== RNA-binding motif protein 45 (rbm45) in Danio rerio [B0S522] ==

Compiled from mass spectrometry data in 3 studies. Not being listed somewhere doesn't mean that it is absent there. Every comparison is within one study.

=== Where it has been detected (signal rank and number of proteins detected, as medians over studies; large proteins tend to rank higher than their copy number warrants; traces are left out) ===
• larval trunk: rank 2600 of 5700 (1 study)
• PAC2 cells: rank 2900 of 6400 (1 study)
• liver: rank 3200 of 5200 (1 study)